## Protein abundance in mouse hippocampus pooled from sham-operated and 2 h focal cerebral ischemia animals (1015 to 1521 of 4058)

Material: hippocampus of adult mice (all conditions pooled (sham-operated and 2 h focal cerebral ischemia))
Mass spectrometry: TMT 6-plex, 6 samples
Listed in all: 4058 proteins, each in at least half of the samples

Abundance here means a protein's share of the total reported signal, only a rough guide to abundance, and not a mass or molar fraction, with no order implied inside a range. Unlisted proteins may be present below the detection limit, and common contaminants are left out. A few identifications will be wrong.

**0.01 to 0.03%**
ATP-binding cassette sub-family E member 1 (Abce1); Lysophosphatidylserine lipase ABHD12 (Abhd12); Isobutyryl-CoA dehydrogenase, mitochondrial (Acad8); Complex I assembly factor ACAD9, mitochondrial (Acad9); Long-chain specific acyl-CoA dehydrogenase, mitochondrial (Acadl); Medium-chain specific acyl-CoA dehydrogenase, mitochondrial (Acadm); Very long-chain specific acyl-CoA dehydrogenase, mitochondrial (Acadvl); Cytoplasmic aconitate hydratase (Aco1); Acyl-coenzyme A thioesterase 13 (Acot13).
Acyl-coenzyme A thioesterase 2, mitochondrial (Acot2); Acylphosphatase-1 (Acyp1); Disintegrin and metalloproteinase domain-containing protein 11 (Adam11); Disintegrin and metalloproteinase domain-containing protein 22 (Adam22); Adenylate cyclase type 5 (Adcy5); Adhesion G protein-coupled receptor L1 (Adgrl1); 2-aminoethanethiol dioxygenase (Ado); Proteasomal ubiquitin receptor ADRM1 (Adrm1); Afadin (Afdn).
Arf-GAP with GTPase, ANK repeat and PH domain-containing protein 3 (Agap3); Arf-GAP domain and FG repeat-containing protein 2 (Agfg2); Putative adenosylhomocysteinase 3 (Ahcyl2); Aminoacyl tRNA synthase complex-interacting multifunctional protein 1 (Aimp1); Apical junction component 1 homolog (Ajm1); Adenylate kinase 4, mitochondrial (Ak4); Adenylate kinase isoenzyme 5 (Ak5); Aldehyde dehydrogenase 1A1 (Aldh1a1/Aldh1a7); Delta-1-pyrroline-5-carboxylate dehydrogenase, mitochondrial (Aldh4a1).
4-trimethylaminobutyraldehyde dehydrogenase (Aldh9a1); Alpha-1,3/1,6-mannosyltransferase ALG2 (Alg2); AMP deaminase 2 (Ampd2); Annexin A11 (Anxa11); Annexin A7 (Anxa7); AP-1 complex subunit mu-1 (Ap1m1); AP-2 complex subunit sigma (Ap2s1); Amyloid beta precursor like protein 1 (Aplp1); DCC-interacting protein 13-alpha (Appl1).
Rho GTPase-activating protein 1 (Arhgap1); Rho GTPase-activating protein 21 (Arhgap21); Rho GTPase-activating protein 32 (Arhgap32); Rho GTPase-activating protein 35 (Arhgap35); Rho GTPase-activating protein 39 (Arhgap39); Rho GTPase-activating protein 44 (Arhgap44); Rho guanine nucleotide exchange factor 9 (Arhgef9); ADP-ribosylation factor-like protein 8A (Arl8a); Actin-related protein 2/3 complex subunit 3 (Arpc3).
Actin-related protein 2/3 complex subunit 5-like protein (Arpc5l); Beta-arrestin-1 (Arrb1); Arf-GAP with SH3 domain, ANK repeat and PH domain-containing protein 1 (Asap1); Argininosuccinate lyase (Asl); Aspartoacylase (Aspa); ATP synthase F(1) complex subunit delta, mitochondrial (Atp5f1d); ATP synthase F(1) complex subunit epsilon, mitochondrial (Atp5f1e); ATPase inhibitor, mitochondrial (Atp5if1); ATP synthase F(0) complex subunit j, mitochondrial (Atp5mj).
Probable phospholipid-transporting ATPase IIA (Atp9a); Ataxin-10 (Atxn10); Ataxin-2-like protein (Atxn2l); Methylglutaconyl-CoA hydratase, mitochondrial (Auh); BRISC and BRCA1-A complex member 1 (Babam1); Large proline-rich protein BAG6 (Bag6); B-cell receptor-associated protein 31 (Bcap31); Bleomycin hydrolase (Blmh); Serine hydrolase BPHL (Bphl).
eIF5-mimic protein 2 (Bzw1); Phospholipid transfer protein C2CD2L (C2cd2l); Calcium-binding protein 39 (Cab39); Voltage-dependent R-type calcium channel subunit alpha-1E (Cacna1e); Voltage-dependent calcium channel subunit alpha-2/delta-3 (Cacna2d3); Voltage-dependent L-type calcium channel subunit beta-1 (Cacnb1); Voltage-dependent calcium channel gamma-8 subunit (Cacng8); Cell adhesion molecule 1 (Cadm1); Calcium-dependent secretion activator 2 (Cadps2).
Calumenin (Calu); Calcium/calmodulin-dependent protein kinase type IV (Camk4); Calpain-5 (Capn5); Caprin-1 (Caprin1); Catalase (Cat); 3-oxoacyl-[acyl-carrier-protein] reductase (Cbr4); Cell cycle and apoptosis regulator protein 2 (Ccar2); Coiled-coil domain-containing protein 177 (Ccdc177); Leukocyte surface antigen CD47 (Cd47).
CD9 antigen (Cd9); Hsp90 co-chaperone Cdc37 (Cdc37); Cadherin-13 (Cdh13); CDP-diacylglycerol--inositol 3-phosphatidyltransferase (Cdipt); Cofilin-2 (Cfl2); CLIP-associating protein 1 (Clasp1); Clathrin interactor 1 (Clint1); CB1 cannabinoid receptor-interacting protein 1 (Cnrip1); Ciliary neurotrophic factor receptor subunit alpha (Cntfr).
Collagen alpha-1(I) chain (Col1a1); Coatomer subunit beta (Copb1); Coatomer subunit beta' (Copb2); COP9 signalosome complex subunit 2 (Cops2); COP9 signalosome complex subunit 3 (Cops3); COP9 signalosome complex subunit 5 (Cops5); Ubiquinone biosynthesis protein COQ9, mitochondrial (Coq9); Coronin-7 (Coro7); Coactosin-like protein (Cotl1).
Complexin-1 (Cplx1); Copine-1 (Cpne1); Copine-4 (Cpne4); Copine-7 (Cpne7); Carbamoyl-phosphate synthase [ammonia], mitochondrial (Cps1); Carnitine O-acetyltransferase (Crat); Protein disulfide isomerase Creld1 (Creld1); Cysteine-rich protein 1 (Crip1); Alpha-crystallin B chain (Cryab).
Lambda-crystallin homolog (Cryl1); Quinone oxidoreductase (Cryz); Exportin-2 (Cse1l); Casein kinase I isoform epsilon (Csnk1e); Cullin-2 (Cul2); Cullin-4B (Cul4b); Cullin-5 (Cul5); NADH-cytochrome b5 reductase 1 (Cyb5r1); NADH-cytochrome b5 reductase 3 (Cyb5r3).
Acyl-CoA-binding protein (Dbi); Lipoamide acyltransferase component of branched-chain alpha-keto acid dehydrogenase complex, mitochondrial (Dbt); Putative hydrolase DDAH2 (Ddah2); D-dopachrome decarboxylase (Ddt); Probable ATP-dependent RNA helicase DDX17 (Ddx17); Dehydrogenase/reductase SDR family member 1 (Dhrs1); GTP-binding protein Di-Ras1 (Diras1); Disks large-associated protein 3 (Dlgap3); Dihydrolipoyllysine-residue succinyltransferase component of 2-oxoglutarate dehydrogenase complex, mitochondrial (Dlst).
DnaJ homolog subfamily A member 4 (Dnaja4); DnaJ homolog subfamily C member 11 (Dnajc11); Aspartyl aminopeptidase (Dnpep); Protein DOP1B (Dop1b); Inactive dipeptidyl peptidase 10 (Dpp10); Cytoplasmic dynein 1 intermediate chain 1 (Dync1i1); Cytoplasmic dynein 1 light intermediate chain 2 (Dync1li2); Enoyl-CoA delta isomerase 1, mitochondrial (Eci1); Enoyl-CoA delta isomerase 2 (Eci2).
Elongation factor 1-beta (Eef1b); 116 kDa U5 small nuclear ribonucleoprotein component (Eftud2); Epidermal growth factor receptor (Egfr); EH domain-containing protein 1 (Ehd1); Eukaryotic translation initiation factor 2 subunit 1 (Eif2s1); Eukaryotic translation initiation factor 2 subunit 2 (Eif2s2); Eukaryotic translation initiation factor 2 subunit 3, X-linked (Eif2s3x/Eif2s3y); Eukaryotic translation initiation factor 3 subunit B (Eif3b); Eukaryotic translation initiation factor 3 subunit H (Eif3h).
Eukaryotic translation initiation factor 3 subunit J-A (Eif3j1/Eif3j2); Eukaryotic translation initiation factor 3 subunit L (Eif3l); Eukaryotic initiation factor 4A-I (Eif4a1); Eukaryotic initiation factor 4A-III (Eif4a3); Eukaryotic translation initiation factor 4B (Eif4b); Eukaryotic translation initiation factor 5 (Eif5); Elongin-C (Eloc); Epoxide hydrolase 1 (Ephx1); ELKS/Rab6-interacting/CAST family member 1 (Erc1).
Enhancer of rudimentary homolog (Erh); Erlin-2 (Erlin2); Ermin (Ermn); Exocyst complex component 2 (Exoc2); Exocyst complex component 8 (Exoc8); Fatty-acid amide hydrolase 1 (Faah); FAS-associated factor 2 (Faf2); Phenylalanine--tRNA ligase alpha subunit (Farsa); F-box/LRR-repeat protein 16 (Fbxl16).
F-box only protein 2 (Fbxo2); Ferrochelatase, mitochondrial (Fech); Fermitin family homolog 2 (Fermt2); Four and a half LIM domains protein 1 (Fhl1); Mitochondrial fission 1 protein (Fis1); Peptidyl-prolyl cis-trans isomerase FKBP2 (Fkbp2); Formin-like protein 2 (Fmnl2); Ketosamine-3-kinase (Fn3krp); Fibronectin type III and SPRY domain-containing protein 1 (Fsd1).
Gamma-aminobutyric acid type B receptor subunit 2 (Gabbr2); Gamma-aminobutyric acid receptor subunit alpha-1 (Gabra1); Growth arrest-specific protein 7 (Gas7); Glutamate--cysteine ligase catalytic subunit (Gclc); Stalled ribosome sensor GCN1 (Gcn1); Ganglioside-induced differentiation-associated protein 1-like 1 (Gdap1l1); Golgi apparatus protein 1 (Glg1); GMP reductase 2 (Gmpr2); Guanine nucleotide-binding protein subunit alpha-11 (Gna11).
Guanine nucleotide-binding protein G(I)/G(S)/G(T) subunit beta-2 (Gnb2); Guanine nucleotide-binding protein G(I)/G(S)/G(O) subunit gamma-12 (Gng12); Guanine nucleotide-binding protein G(I)/G(S)/G(O) subunit gamma-13 (Gng13); Guanine nucleotide-binding protein G(I)/G(S)/G(O) subunit gamma-2 (Gng2); Guanine nucleotide-binding protein G(I)/G(S)/G(O) subunit gamma-3 (Gng3); Guanine nucleotide-binding protein G(I)/G(S)/G(O) subunit gamma-7 (Gng7); COP9 signalosome complex subunit 1 (Gps1); Phospholipid hydroperoxide glutathione peroxidase GPX4 (Gpx4); Glutamate receptor 3 (Gria3).
Beta-adrenergic receptor kinase 1 (Grk2); Metabotropic glutamate receptor 2 (Grm2); Glycogen synthase kinase-3 alpha (Gsk3a); Glutathione reductase, mitochondrial (Gsr); Glutathione S-transferase P 1 (Gstp1/Gstp2); Guanylate cyclase soluble subunit beta-1 (Gucy1b1); Hydroxyacylglutathione hydrolase, mitochondrial (Hagh); Histidine--tRNA ligase, cytoplasmic (Hars1); Hepatoma-derived growth factor (Hdgf).
Vigilin (Hdlbp); Beta-hexosaminidase subunit beta (Hexb); 3-hydroxyisobutyrate dehydrogenase, mitochondrial (Hibadh); 3-hydroxyisobutyryl-CoA hydrolase, mitochondrial (Hibch); Huntingtin-interacting protein 1-related protein (Hip1r); Heme oxygenase 2 (Hmox2); Heterogeneous nuclear ribonucleoprotein A/B (Hnrnpab); Heterogeneous nuclear ribonucleoproteins C1/C2 (Hnrnpc); Heterogeneous nuclear ribonucleoprotein D-like (Hnrnpdl).
Heterogeneous nuclear ribonucleoprotein L-like (Hnrnpll); Heterogeneous nuclear ribonucleoprotein U-like protein 2 (Hnrnpul2); Very-long-chain 3-oxoacyl-CoA reductase (Hsd17b12); Peroxisomal multifunctional enzyme type 2 (Hsd17b4); Hyccin 2 (Hycc2); Isoleucine--tRNA ligase, cytoplasmic (Iars1); Immunoglobulin superfamily member 8 (Igsf8); Interleukin enhancer-binding factor 3 (Ilf3); Protein IMPACT (Impact).
Inositol polyphosphate 1-phosphatase (Inpp1); Importin-7 (Ipo7); Integrin beta-1 (Itgb1); Isovaleryl-CoA dehydrogenase, mitochondrial (Ivd); Kelch repeat and BTB domain-containing protein 11 (Kbtbd11); A-type voltage-gated potassium channel KCND2 (Kcnd2); BTB/POZ domain-containing protein KCTD12 (Kctd12); BTB/POZ domain-containing protein KCTD16 (Kctd16); KH domain-containing, RNA-binding, signal transduction-associated protein 1 (Khdrbs1).
Kinesin-like protein KIF3B (Kif3b); Kinesin light chain 2 (Klc2); Leucine--tRNA ligase, cytoplasmic (Lars1); Protein lin-7 homolog A (Lin7a); Leucine-rich repeat and immunoglobulin-like domain-containing nogo receptor-interacting protein 1 (Lingo1); Endoplasmic reticulum junction formation protein lunapark (Lnpk); Leucine-rich repeat-containing protein 47 (Lrrc47); Leucine-rich repeat-containing protein 57 (Lrrc57); Putative RNA-binding protein Luc7-like 2 (Luc7l2).
Membrane-associated guanylate kinase, WW and PDZ domain-containing protein 2 (Magi2); Microtubule-associated protein 1 light chain 3 alpha (Map1lc3a); Dual specificity mitogen-activated protein kinase kinase 2 (Map2k2); MAP7 domain-containing protein 1 (Map7d1); MAP7 domain-containing protein 2 (Map7d2); Mitogen-activated protein kinase 10 (Mapk10); Mitogen-activated protein kinase 3 (Mapk3); C-Jun-amino-terminal kinase-interacting protein 3 (Mapk8ip3); Microtubule-associated protein RP/EB family member 2 (Mapre2).
Serine/threonine-protein kinase MARK2 (Mark2); Methionine--tRNA ligase, cytoplasmic (Mars1); Methionine adenosyltransferase 2 subunit beta (Mat2b); Calcium uniporter protein, mitochondrial (Mcu); Methyl-CpG-binding protein 2 (Mecp2); Mitochondrial fission factor (Mff); Mitofusin-2 (Mfn2); Monoglyceride lipase (Mgll); Calcium uptake protein 1, mitochondrial (Micu1).
Calcium uptake protein 3, mitochondrial (Micu3); Methylmalonyl-CoA mutase, mitochondrial (Mmut); MOB-like protein phocein (Mob4); MAGUK p55 subfamily member 3 (Mpp3); 3-mercaptopyruvate sulfurtransferase (Mpst); Moesin (Msn); Mitochondrial carrier homolog 1 (Mtch1); Mitochondrial carrier homolog 2 (Mtch2); Monofunctional C1-tetrahydrofolate synthase, mitochondrial (Mthfd1l).
Serine/threonine-protein kinase mTOR (Mtor); Metaxin-2 (Mtx2); Myosin regulatory light chain 12B (Myl12b/Myl9); Myosin light chain kinase, smooth muscle (Mylk); Unconventional myosin-Ib (Myo1b); Nascent polypeptide-associated complex subunit alpha, muscle-specific form (Naca); Nucleosome assembly protein 1-like 1 (Nap1l1); Nucleosome assembly protein 1-like 4 (Nap1l4); Asparagine--tRNA ligase, cytoplasmic (Nars1).
ATP-dependent (S)-NAD(P)H-hydrate dehydratase (Naxd); Neurocalcin-delta (Ncald); NADH dehydrogenase [ubiquinone] 1 alpha subcomplex subunit 13 (Ndufa13); NADH dehydrogenase [ubiquinone] 1 alpha subcomplex subunit 6 (Ndufa6); NADH dehydrogenase [ubiquinone] 1 beta subcomplex subunit 6 (Ndufb6); NADH dehydrogenase [ubiquinone] 1 beta subcomplex subunit 7 (Ndufb7); NADH dehydrogenase [ubiquinone] 1 beta subcomplex subunit 8, mitochondrial (Ndufb8); NADH dehydrogenase [ubiquinone] 1 beta subcomplex subunit 9 (Ndufb9); NADH dehydrogenase [ubiquinone] 1 subunit C2 (Ndufc2).
NADH dehydrogenase [ubiquinone] iron-sulfur protein 6, mitochondrial (Ndufs6); N-terminal EF-hand calcium-binding protein 2 (Necab2); Nectin-1 (Nectin1); E3 ubiquitin-protein ligase NEDD4-like (Nedd4l); Ubiquitin-like protein NEDD8 (Nedd8); Neuroligin-3 (Nlgn3); Glycylpeptide N-tetradecanoyltransferase 1 (Nmt1); Nitric oxide synthase 1 (Nos1); Neuritin (Nrn1).
5'(3')-deoxyribonucleotidase, cytosolic type (Nt5c); Nucleobindin-1 (Nucb1); Nuclear ubiquitous casein and cyclin-dependent kinase substrate 1 (Nucks1); Ornithine aminotransferase, mitochondrial (Oat); Inositol polyphosphate 5-phosphatase OCRL (Ocrl); Protein O-GlcNAcase (Oga); Noelin (Olfm1); Oligodendrocyte-myelin glycoprotein (Omg); Oxysterol-binding protein 1 (Osbp).
Phosphofurin acidic cluster sorting protein 1 (Pacs1); Bifunctional phosphoribosylaminoimidazole carboxylase/phosphoribosylaminoimidazole succinocarboxamide synthetase (Paics); Serine/threonine-protein kinase PAK 2 (Pak2); Poly(rC)-binding protein 2 (Pcbp2); Ethanolamine-phosphate cytidylyltransferase (Pcyt2); 28 kDa heat- and acid-stable phosphoprotein (Pdap1); Dual specificity calcium/calmodulin-dependent 3',5'-cyclic nucleotide phosphodiesterase 1B (Pde1b); [Pyruvate dehydrogenase (acetyl-transferring)] kinase isozyme 2, mitochondrial (Pdk2); [Pyruvate dehydrogenase (acetyl-transferring)] kinase isozyme 3, mitochondrial (Pdk3).
Pyridoxal kinase (Pdxk); PEX5-related protein (Pex5l); Phosphoribosylformylglycinamidine synthase (Pfas); 6-phosphogluconate dehydrogenase, decarboxylating (Pgd); 6-phosphogluconolactonase (Pgls); Phytanoyl-CoA hydroxylase-interacting protein-like (Phyhipl); Phosphatidylinositol 5-phosphate 4-kinase type-2 alpha (Pip4k2a); Phosphatidylinositol 5-phosphate 4-kinase type-2 gamma (Pip4k2c); Membrane-associated phosphatidylinositol transfer protein 1 (Pitpnm1).
Presequence protease, mitochondrial (Pitrm1); Phospholipase A-2-activating protein (Plaa); Inactive phospholipase C-like protein 2 (Plcl2); Pyridoxal phosphate homeostasis protein (Plpbp); Mitochondrial-processing peptidase subunit alpha (Pmpca); NADPH--cytochrome P450 reductase (Por); Peptidyl-prolyl cis-trans isomerase B (Ppib); Peptidyl-prolyl cis-trans isomerase F, mitochondrial (Ppif); Protein phosphatase 1A (Ppm1a).
Protein phosphatase 1E (Ppm1e); Protein phosphatase 1F (Ppm1f); Protein phosphatase 1H (Ppm1h); Protein phosphatase 1 regulatory subunit 12A (Ppp1r12a); Protein phosphatase 1 regulatory subunit 21 (Ppp1r21); Serine/threonine-protein phosphatase 2A 56 kDa regulatory subunit gamma isoform (Ppp2r5c); Serine/threonine-protein phosphatase 2A 56 kDa regulatory subunit epsilon isoform (Ppp2r5e); cAMP-dependent protein kinase type II-beta regulatory subunit (Prkar2b); Glucosidase 2 subunit beta (Prkcsh).
Pre-mRNA-processing-splicing factor 8 (Prpf8); Phosphoribosyl pyrophosphate synthase-associated protein 2 (Prpsap2); Protein PRRC2C (Prrc2c); Exopolyphosphatase PRUNE1 (Prune1); Proteasome subunit alpha type-2 (Psma2); Proteasome subunit alpha type-5 (Psma5); Proteasome subunit alpha type-7 (Psma7); Proteasome subunit beta type-1 (Psmb1); Proteasome subunit beta type-4 (Psmb4).
Proteasome subunit beta type-7 (Psmb7); 26S proteasome regulatory subunit 6B (Psmc4); 26S proteasome regulatory subunit 10B (Psmc6); 26S proteasome non-ATPase regulatory subunit 11 (Psmd11); 26S proteasome non-ATPase regulatory subunit 4 (Psmd4); 26S proteasome non-ATPase regulatory subunit 5 (Psmd5); 26S proteasome non-ATPase regulatory subunit 9 (Psmd9); Proteasome activator complex subunit 1 (Psme1); Paraspeckle component 1 (Pspc1).
Serine/threonine-protein phosphatase 2A activator (Ptpa); Receptor-type tyrosine-protein phosphatase delta (Ptprd); Pyrroline-5-carboxylate reductase 2 (Pycr2); Rab3 GTPase-activating protein non-catalytic subunit (Rab3gap2); Ras-related protein Rab-5A (Rab5a); Ras-related protein Rab-5B (Rab5b); Rab GTPase-binding effector protein 1 (Rabep1); Rab GTPase-activating protein 1 (Rabgap1); Geranylgeranyl transferase type-2 subunit alpha (Rabggta).
Ran-specific GTPase-activating protein (Ranbp1); Rap1 GTPase-activating protein 1 (Rap1gap); Rap1 GTPase-activating protein 2 (Rap1gap2); Ras-related protein Rap-2a (Rap2a); Rap guanine nucleotide exchange factor 4 (Rapgef4); Histone-binding protein RBBP4 (Rbbp4); GTP-binding protein Rheb (Rheb); Rho-related GTP-binding protein RhoG (Rhog); Mitochondrial Rho GTPase 1 (Rhot1).
2-iminobutanoate/2-iminopropanoate deaminase (Rida); E3 ubiquitin-protein ligase RNF14 (Rnf14); Aminopeptidase B (Rnpep); Roundabout homolog 2 (Robo2); Protein rogdi homolog (Rogdi); Large ribosomal subunit protein uL13 (Rpl13a); Large ribosomal subunit protein uL22 (Rpl17); Large ribosomal subunit protein eL18 (Rpl18); Large ribosomal subunit protein eL20 (Rpl18a).
Large ribosomal subunit protein eL19 (Rpl19); Large ribosomal subunit protein uL14 (Rpl23); Large ribosomal subunit protein uL24 (Rpl26); Large ribosomal subunit protein eL30 (Rpl30); Large ribosomal subunit protein eL33 (Rpl35a); Large ribosomal subunit protein uL4 (Rpl4); Large ribosomal subunit protein uL18 (Rpl5); Large ribosomal subunit protein eL6 (Rpl6); Large ribosomal subunit protein eL8 (Rpl7a).
Large ribosomal subunit protein uL6 (Rpl9); Dolichyl-diphosphooligosaccharide--protein glycosyltransferase subunit 2 (Rpn2); Small ribosomal subunit protein uS17 (Rps11); Small ribosomal subunit protein uS9 (Rps16); Small ribosomal subunit protein uS10 (Rps20); Small ribosomal subunit protein eS6 (Rps6); Small ribosomal subunit protein eS7 (Rps7); Small ribosomal subunit protein uS2 (Rpsa); Ribosome-binding protein 1 (Rrbp1).
RNA transcription, translation and transport factor protein (RTRAF); RuvB-like 1 (Ruvbl1); RuvB-like 2 (Ruvbl2); Small COPII coat GTPase SAR1B (Sar1b); Protein SCAI (Scai); Sec1 family domain-containing protein 1 (Scfd1); Sodium channel regulatory subunit beta-2 (Scn2b); Secernin-3 (Scrn3); SEC14-like protein 2 (Sec14l2).
Protein transport protein Sec23A (Sec23a); Protein transport protein Sec61 subunit alpha isoform 1 (Sec61a1); Septin-11 (Septin11); Septin-2 (Septin2); Septin-4 (Septin4); Alpha-1-antitrypsin 1-1 (Serpina1a/Serpina1c); Serpin B6 (Serpinb6); Protein SET (Set); Histone-lysine N-methyltransferase SETD7 (Setd7).
Seizure 6-like protein (Sez6l); Splicing factor 1 (Sf1); Splicing factor 3B subunit 1 (Sf3b1); Small glutamine-rich tetratricopeptide repeat-containing protein alpha (Sgta); Adapter Sh3bgrl (Sh3bgrl); SH3 domain-binding glutamic acid-rich-like protein 3 (Sh3bgrl3); SH3 and multiple ankyrin repeat domains protein 3 (Shank3); Protein shisa-6 (Shisa6); Protein Shroom2 (Shroom2).
SID1 transmembrane family member 1 (Sidt1); Serine/threonine-protein kinase SIK3 (Sik3); Vesicular inhibitory amino acid transporter (Slc32a1); Electroneutral sodium bicarbonate exchanger 1 (Slc4a8); Sodium- and chloride-dependent GABA transporter 1 (Slc6a1); Sodium-dependent proline transporter (Slc6a7); Sphingomyelin phosphodiesterase 3 (Smpd3); Syntaphilin (Snph); Small nuclear ribonucleoprotein Sm D2 (Snrpd2).
Small nuclear ribonucleoprotein Sm D3 (Snrpd3); Sorting nexin-5 (Snx5); Sorting nexin-6 (Snx6); Sorbin and SH3 domain-containing protein 2 (Sorbs2); Sortilin (Sort1); C-Jun-amino-terminal kinase-interacting protein 4 (Spag9); Cytospin-B (Specc1); Proto-oncogene tyrosine-protein kinase Src (Src); Sorcin (Sri).
SRSF protein kinase 2 (Srpk2); Serine/arginine-rich splicing factor 2 (Srsf2); Signal transducing adapter molecule 1 (Stam); STE20/SPS1-related proline-alanine-rich protein kinase (Stk39); Stathmin-2 (Stmn2); Stathmin-3 (Stmn3); Stomatin-like protein 2, mitochondrial (Stoml2); E3 ubiquitin-protein ligase CHIP (Stub1); Syntaxin-12 (Stx12).
Activated RNA polymerase II transcriptional coactivator p15 (Sub1); Protein SGT1 homolog (Sugt1); Small ubiquitin-related modifier 2 (Sumo2); Synergin gamma (Synrg); Synaptotagmin-3 (Syt3); Synaptotagmin-7 (Syt7); Threonine--tRNA ligase 2, cytoplasmic (Tars3); Transcription elongation factor A protein 1 (Tcea1); Tectonin beta-propeller repeat-containing protein 1 (Tecpr1).
Very-long-chain enoyl-CoA reductase (Tecr); Acyl-coenzyme A thioesterase THEM4 (Them4); Thy-1 membrane glycoprotein (Thy1); Mitochondrial import inner membrane translocase subunit Tim9 (Timm9); Transmembrane emp24 domain-containing protein 10 (Tmed10); Transmembrane protein 11, mitochondrial (Tmem11); Cell cycle control protein 50A (Tmem30a); Lamina-associated polypeptide 2, isoforms beta/delta/epsilon/gamma (Tmpo); Traf2 and NCK-interacting protein kinase (Tnik).
Transportin-3 (Tnpo3); TOM1-like protein 2 (Tom1l2); Mitochondrial import receptor subunit TOM34 (Tomm34); Mitochondrial import receptor subunit TOM40 homolog (Tomm40); Tumor protein D52 (Tpd52); Tropomyosin alpha-4 chain (Tpm4); Tubulin polymerization-promoting protein family member 3 (Tppp3); Tumor protein p63-regulated gene 1-like protein (Tprg1l); Translationally-controlled tumor protein (Tpt1).
Transcription intermediary factor 1-beta (Trim28); Tripartite motif-containing protein 3 (Trim3); CCA tRNA nucleotidyltransferase 1, mitochondrial (Trnt1); TSC22 domain family protein 1 (Tsc22d1); Tetraspanin-2 (Tspan2); Gamma-tubulin complex component 2 (Tubgcp2); Twinfilin-2 (Twf2); Thioredoxin reductase 1, cytoplasmic (Txnrd1); Splicing factor U2AF 65 kDa subunit (U2af2).
SUMO-activating enzyme subunit 2 (Uba2); Ubiquitin-conjugating enzyme E2 K (Ube2k); NEDD8-conjugating enzyme Ubc12 (Ube2m); Ubiquitin-conjugating enzyme E2 variant 2 (Ube2v2); Ubiquitin-protein ligase E3A (Ube3a); Ubiquilin-2 (Ubqln2); UBX domain-containing protein 1 (Ubxn1); UBX domain-containing protein 6 (Ubxn6); Ubiquitin carboxyl-terminal hydrolase isozyme L3 (Uchl3/Uchl4).
Cytochrome b-c1 complex subunit 8 (Uqcrq); Ubiquitin carboxyl-terminal hydrolase 14 (Usp14); Ubiquitin carboxyl-terminal hydrolase 7 (Usp7); Deubiquitinating protein VCPIP1 (Vcpip1); Intermembrane lipid transfer protein VPS13A (Vps13a); Vacuolar protein sorting-associated protein 52 homolog (Vps52); Vacuolar protein sorting-associated protein 53 homolog (Vps53); Actin nucleation-promoting factor WASL (Wasl); WD repeat and FYVE domain-containing protein 3 (Wdfy3).
WD repeat-containing protein 47 (Wdr47); WD repeat domain phosphoinositide-interacting protein 2 (Wipi2); Xaa-Pro aminopeptidase 1 (Xpnpep1).